Maltose

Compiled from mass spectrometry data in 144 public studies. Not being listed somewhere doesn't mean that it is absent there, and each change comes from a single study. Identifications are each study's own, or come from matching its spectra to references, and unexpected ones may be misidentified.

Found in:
• blood plasma (Homo sapiens): 22 studies
• liver (Mus musculus): 10 studies
• blood serum (Homo sapiens): 9 studies
• blood serum (Mus musculus): 6 studies
• feces (Homo sapiens): 5 studies
• cultured cells (Escherichia coli): 4 studies
• blood plasma (Mus musculus): 4 studies
• bone marrow-derived macrophages (Mus musculus): 4 studies
• heart (Mus musculus): 4 studies
• leaf (Arabidopsis thaliana): 2 studies
• skeletal muscle (Bos taurus): 2 studies
• urine (Homo sapiens): 2 studies
• liver (Homo sapiens): 2 studies
• saliva (Homo sapiens): 2 studies
• red blood cells (Homo sapiens): 2 studies
• embryo (Hordeum vulgare): 2 studies
• leaf (Lactuca sativa): 2 studies
• kidney (Mus musculus): 2 studies
• lung (Mus musculus): 2 studies
• cecal contents (Mus musculus): 2 studies
• spleen (Mus musculus): 2 studies
• liver (Rattus norvegicus): 2 studies
• right ventricle (Rattus norvegicus): 2 studies
• shoot (Arabidopsis thaliana): 1 study
• seedling shoots (Arabidopsis thaliana): 1 study
• inflorescence (Arabidopsis thaliana): 1 study
• root (Arabidopsis thaliana): 1 study
• cultured cells (Auxenochlorella protothecoides): 1 study
• blood plasma (Bos taurus): 1 study
• uterine fluid (Bos taurus): 1 study
• hypocotyl explant (Brassica napus): 1 study
• cultured cells (Breviolum minutum): 1 study
• duodenum (Canis lupus familiaris): 1 study
• ileum (Canis lupus familiaris): 1 study
• colon (Canis lupus familiaris): 1 study
• rectum (Canis lupus familiaris): 1 study
• whole larvae (Centroptilum triangulifer): 1 study
• brain (Danio rerio): 1 study
• eye (Danio rerio): 1 study
• fin (Danio rerio): 1 study
• heart (Danio rerio): 1 study
• intestine (Danio rerio): 1 study
• liver (Danio rerio): 1 study
• muscle (Danio rerio): 1 study
• blood serum (Danio rerio): 1 study
• whole body (Drosophila melanogaster): 1 study
• head (Drosophila melanogaster): 1 study
• cultured cells (Eggerthella lenta): 1 study
• feces (Felis catus): 1 study
• fruit (Fragaria x ananassa): 1 study
• cultured cells (Fusobacterium nucleatum): 1 study
• cultured cells (Haemophilus influenzae): 1 study
• MDA-MB-468 cells (Homo sapiens): 1 study
• cerebrospinal fluid (Homo sapiens): 1 study
• scalp (Homo sapiens): 1 study
• melanoma cells (Homo sapiens): 1 study
• prostate (Homo sapiens): 1 study
• PC-3 cells (Homo sapiens): 1 study
• blood serum (Homo sapiens with Plasmodium falciparum): 1 study
• platelets (Homo sapiens): 1 study
• cerebellum (Homo sapiens): 1 study
• inferior temporal gyrus (Homo sapiens): 1 study
• rectal tumor (Homo sapiens): 1 study
• HEK293 cells (Homo sapiens): 1 study
• blood (Homo sapiens): 1 study
• HEK293T cells (Homo sapiens): 1 study
• shoot (Hordeum vulgare): 1 study
• seed (Lens culinaris): 1 study
• fruit (Malus domestica): 1 study
• pupa (Megachile rotundata): 1 study
• juvenile (Metacarcinus magister): 1 study
• blood plasma (Mirounga angustirostris): 1 study
• hindbrain (Mus musculus): 1 study
• cecal contents (Mus musculus with Clostridioides difficile): 1 study
• cecal contents (Mus musculus with Clostridium sporogenes): 1 study
• feces (Mus musculus with Clostridium sporogenes): 1 study
• urine (Mus musculus): 1 study
• cecal contents (Mus musculus with Bacteroides thetaiotaomicron with Clostridium sporogenes with Escherichia coli): 1 study
• cecal contents (Mus musculus with Bacteroides thetaiotaomicron with Clostridium sporogenes with Escherichia coli with Clostridioides difficile): 1 study
• skeletal muscle (Mus musculus): 1 study
• brain (Mus musculus): 1 study
• macrophages (Mus musculus): 1 study
• macrophages (Mus musculus with Homo sapiens): 1 study
• feces (Mus musculus): 1 study
• hippocampus (Mus musculus): 1 study
• cultured kidney cells (Mus musculus): 1 study
• colon contents (Mus musculus): 1 study
• colon mucosa (Mus musculus): 1 study
• extraocular muscle (Mus musculus): 1 study
• quadriceps muscle (Mus musculus): 1 study
• CAR-T cells (Mus musculus): 1 study
• bronchoalveolar lavage fluid (Mus musculus): 1 study
• bone marrow-derived macrophages (Mus musculus with Escherichia coli): 1 study
• leaf (Ocimum basilicum): 1 study
• leaf (Panicum maximum): 1 study
• leaf (Populus tremula x Populus tremuloides): 1 study
• acorn (Quercus ilex): 1 study
• heart (Rattus norvegicus): 1 study
• blood serum (Rattus norvegicus): 1 study
• hippocampus (Rattus norvegicus): 1 study
• esophageal epithelium (Rattus norvegicus): 1 study
• blood plasma (Rattus norvegicus): 1 study
• cultured cells (Salmonella enterica): 1 study
• leaf (Sisymbrium officinale): 1 study
• fruit (Solanum lycopersicum): 1 study
• cultured cells (Streptococcus gordonii): 1 study
• cultured cells (Streptococcus mutans): 1 study
• cultured cells (Streptococcus oralis): 1 study
• feces (Sus scrofa with Escherichia coli): 1 study
• cultured cells (Symbiodinium microadriaticum): 1 study
• seed (Vigna unguiculata): 1 study
• wine (Vitis vinifera): 1 study
• shoot (Zea mays): 1 study
• leaf (Zea mays): 1 study
• kernel (Zea mays): 1 study
• feces (microbial community with Canis lupus familiaris): 1 study
• feces (microbial community with Mus musculus): 1 study
• feces (microbial community with Homo sapiens): 1 study
• cultured cells (microbial community): 1 study

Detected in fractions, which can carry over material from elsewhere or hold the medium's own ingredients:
• cultured cells, culture medium (Bacteroides fragilis with Bacteroides vulgatus with Bacteroides ovatus with Bacteroides dorei with Parabacteroides distasonis with Escherichia coli): 1 study
• culture medium (Homo sapiens): 1 study
• lymphoblastoid cell lines, culture medium (Homo sapiens): 1 study

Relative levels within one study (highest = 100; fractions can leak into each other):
• Quercus ilex: acorn 100, leaf 4, root 2

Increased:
• blood plasma of fasting northern elephant seals; 60 min vs 0 min after glucose tolerance test without GLP-1, late fasting: 2.6x (n=5)
• blood plasma of non-obese diabetic (NOD) mice; type 1 diabetes (hyperglycemic) vs non-diabetic: 2.1x (n=30)
• human EDTA blood plasma; necrotizing soft-tissue infection vs non-infected controls: 1.7x (n=24)
• serum from adult volunteers vs serum from healthy adult volunteers; trauma patients vs healthy volunteers: 2.3x (n=6)
• mouse bone marrow-derived macrophages; LPS (24 h) vs untreated, in wild type: 1.9x (n=5)
• Salmonella enterica cells grown in M9 minimal medium; ridA Rid2 Rid7 triple knockout vs wild type: 2.1x (n=6)
• intracellular metabolites of Sinorhizobium meliloti Rm2011 cells grown in M9 minimal medium with sucrose; pSymB deletion vs wild type: 4.9x (n=5)
• Streptococcus gordonii DL1 cells grown in chemically defined medium with 0.2% glucose; 5% D-tagatose vs no D-tagatose, both with 0.2% glucose: 3.4x (n=4)
• feces of infants and young children; age 2 months vs birth: 3.8x (n=40)
• liver of adult male C57BL/6J mice; CDAHFD for 1 week vs standard chow diet: 5.2x (n=6)
• liver of adult male C57BL/6J mice; CDAHFD for 8 weeks vs standard chow diet: 3.9x (n=6)
• liver of adult male C57BL/6J mice; CDAHFD for 12 weeks vs standard chow diet: 3.5x (n=6)
• seeds of cowpea (Vigna unguiculata); 35 °C vs 25 °C germination, both dark and 80% water: 3.3x (n=3)
• seeds of cowpea (Vigna unguiculata); 35 °C vs 25 °C germination, both 12 h light and 140% water: 1.5x (n=3)
• shoots of Arabidopsis thaliana accession Bur-0; nitrogen deficiency vs nitrogen sufficient, both well watered: 1.5x (n=7)

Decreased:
• cecal content of cefoperazone-treated adult C57BL/6 mice; 30 h after C. difficile challenge vs before challenge: 6.4x (n=7)
• caecal contents of adult male conventional C57BL/6J mice; restraint stress (collected 45 min later) vs naive: 3.9x (n=7)
• caecal contents of adult male colonized germ-free C57BL/6J mice; restraint stress (collected 45 min later) vs naive: 3.3x (n=7)
• feces of germ-free Swiss Webster mice mono-colonized with Clostridium sporogenes; fldC mutant vs wild-type Clostridium sporogenes colonization: 1.7x (n=5)
• stool of people with primary Clostridioides difficile infection; week 4 vs week 1 after diagnosis: 1.8x (n=36)
• feces of infants and young children; age 24 months vs birth: 5.9x (n=40)
• human HEK293T cells; SDHB knockout vs wild type: 1.6x (n=6)
• human HEK293T cells; UQCRC1 knockout vs wild type: 2x (n=6)
• liver of aged mice vs liver of aged C57BL/6 mice; beta-thalassemia model vs wild type: 3.5x (n=9)
• human MDA-MB-468 breast cancer cells; homocysteine medium (8 h) vs methionine medium: 2.1x (n=4)
• human MDA-MB-468 breast cancer cells; homocysteine medium (24 h) vs methionine medium: 1.8x (n=4)
• human MDA-MB-468 breast cancer cells; homocysteine medium (48 h) vs methionine medium: 1.7x (n=4)
• roots of six-month-old potted Haloxylon salicornicum seedlings; 15 days of water withholding vs well-watered control: 13x (n=4)
• shoots of 2-week-old Arabidopsis thaliana Col plants grown under high CO2; 24 h vs 2 min after shift from high CO2 to ambient air, cytGLYK line: 30x (n=3)

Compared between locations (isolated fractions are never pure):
• Quercus ilex; leaf vs acorn: 21x lower (n=3)